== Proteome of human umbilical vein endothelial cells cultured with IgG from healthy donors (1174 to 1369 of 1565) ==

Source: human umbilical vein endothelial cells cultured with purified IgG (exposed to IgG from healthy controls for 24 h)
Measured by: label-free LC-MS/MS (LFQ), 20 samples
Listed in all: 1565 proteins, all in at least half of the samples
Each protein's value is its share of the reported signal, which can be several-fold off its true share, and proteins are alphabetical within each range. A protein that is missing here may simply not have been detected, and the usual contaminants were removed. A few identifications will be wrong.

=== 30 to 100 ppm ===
symbol	accession
AAMDC	Q9H7C9
ABCC1	P33527
ABCF1	Q8NE71
ACAA1	P09110
ACBD3	Q9H3P7
ACSL4	O60488
ADSL	P30566
AHCYL1/AHCYL2	O43865
AIFM1	O95831
AK3	Q9UIJ7
AP1G1	O43747
AP1M1	Q9BXS5
APOE	P02649
ARHGAP17	Q68EM7
ARHGAP18	Q8N392
ARL8A	Q96BM9
ARPP19	P56211
ATP5MF	P56134
ATP6V1G1	O75348
ATXN2L	Q8WWM7
B4DLN1	B4DLN1
BAX	Q07812
BIN1	O00499
BLVRA	P53004
BTF3	P20290
BTF3L4	Q96K17
C3	P01024
CAD	P27708
CARM1	Q86X55
CBR3	O75828
CCDC47	Q96A33
CD63	P08962
CHORDC1	Q9UHD1
CKAP5	Q14008
COL1A1	P02452
COPE	O14579
COPS2	P61201
DCTN3	O75935
DEK	P35659
DLAT	P10515
DNAJC5	Q9H3Z4
DNM1L	O00429
DYNLT1	P63172
EIF2A	Q9BY44
EIF3F	O00303
EIF4G2	P78344
EMC1	Q8N766
EOGT	Q5NDL2
ESAM	Q96AP7
ETHE1	O95571
F11R	Q9Y624
FAM120A	Q9NZB2
FAU	P62861
FKBP10	Q96AY3
FKBP2	P26885
FNDC3B	Q53EP0
GART	P22102
GLIPR2	Q9H4G4
GMPPB	Q9Y5P6
GMPS	P49915
GNA11	P29992
GNPDA1	P46926
GPD2	P43304
GRPEL1	Q9HAV7
H1-10	Q92522
HCFC1	P51610
HDGFL2	Q7Z4V5
HLA-B	P01889
HMOX2	P30519
HPRT1	P00492
HSDL2	Q6YN16
HUWE1	Q7Z6Z7
ICAM2	P13598
IDE	P14735
IGF2R	P11717
IGFBP7	Q16270
ILVBL	A1L0T0
ITGA3	P26006
ITPR3	Q14573
LAMC1	P11047
LAMTOR1	Q6IAA8
LAMTOR5	O43504
LBR	Q14739
LONP1	P36776
LPP	Q93052
LRRFIP1	Q32MZ4
LSM8	O95777
LYPLA1	O75608
MAP2K2	P36507
MAP4K4	O95819
MAPRE2	Q15555
MAT2B	Q9NZL9
MAVS	Q7Z434
MCM3	P25205
MCM5	P33992
MCM7	P33993
MRTO4	Q9UKD2
MXRA7	K7EQX8
MYO1D	O94832
MYO6	Q9UM54
NACA	Q13765
NAP1L1	P55209
NCKAP1	Q9Y2A7
NDUFA10	O95299
NDUFA11	Q86Y39
NDUFA2	O43678
NDUFA8	P51970
NDUFA9	Q16795
NDUFB7	P17568
NHERF2	Q15599
NNT	Q13423
NSF	P46459
NUDT5	Q9UKK9
OCIAD1	Q9NX40
OCIAD2	Q56VL3
OXCT1	P55809
PACSIN2	Q9UNF0
PALLD	Q8WX93
PAPSS1	O43252
PARP4	Q9UKK3
PAWR	Q96IZ0
PBXIP1	Q96AQ6
PDHB	P11177
PDLIM4	P50479
PFAS	O15067
PFDN1	O60925
PFDN5	Q99471
PGM1	P36871
PGRMC2	O15173
PHF5A	Q7RTV0
PLAA	Q9Y263
PLRG1	O43660
POFUT1	Q9H488
PON2	Q15165
PPM1G	O15355
PPP1R18	Q6NYC8
PPP3CA/PPP3CB	Q08209
PSMC3	P17980
PSMD9	O00233
PTTG1IP	P53801
PYCR1	P32322
QDPR	P09417
RAB2A	P61019
RAP2C/RAP2B/RAP2A	Q9Y3L5
RBM25	P49756
RBM3	P98179
RBM4/RBM4B	Q9BWF3
RBM8A	Q9Y5S9
RECQL	P46063
RELA	Q04206
RSL1D1	O76021
SACM1L	Q9NTJ5
SDHB	P21912
SEC24C	P53992
SEC24D	O94855
SERPINB9	P50453
SF3A1	Q15459
SF3A3	Q12874
SF3B6	Q9Y3B4
SGTA	O43765
SMARCA5	O60264
SMS	P52788
SNRPC	P09234
SNX1	Q13596
SNX2	O60749
SNX6	Q9UNH7
SPARC	P09486
SPTLC2	O15270
SRP68	Q9UHB9
SRP72	O76094
SSR1	P43307
SSRP1	Q08945
STAT3	P40763
STK24	Q9Y6E0
SUN2	Q9UH99
SYNPO	Q8N3V7
TCIRG1	Q13488
TFRC	P02786
TIAL1	Q01085
TJP1	Q07157
TMED3	Q9Y3Q3
TMX3	Q96JJ7
TOMM22	Q9NS69
TP53I3	Q53FA7
TRAP1	Q12931
TRIOBP	Q9H2D6
TXNDC17	Q9BRA2
UBE2I	P63279
UCHL3	P15374
UQCR10	Q9UDW1
UQCRQ	O14949
UROD	P06132
WDFY1	Q8IWB7
WDR77	Q9BQA1
YTHDF2	Q9Y5A9
ZC3HAV1	Q7Z2W4